## Rattus norvegicus Nsg1, Neuronal vesicle trafficking-associated protein 1

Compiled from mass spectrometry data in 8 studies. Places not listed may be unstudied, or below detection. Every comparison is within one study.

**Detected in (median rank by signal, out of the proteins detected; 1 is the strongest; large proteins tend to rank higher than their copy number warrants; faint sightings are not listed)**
cultured neuronal cells [#2000 of 6300 (1 study)]
INS-1 832/13 cells [#1600 of 3200 (1 study)]
cortical neurons [#2500 of 4700 (1 study)]
frontal cortex [#3200 of 6700 (1 study)]
INS-1 cells [#3200 of 5000 (1 study)]
spinal cord [#4000 of 6000 (2 studies, 3100 to 4900)]
INS-1E cells [#6600 of 10000 (1 study)]

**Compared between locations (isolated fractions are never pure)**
membrane fraction vs total lysate, in Rattus norvegicus INS-1E cells: 1.7x higher (n=3)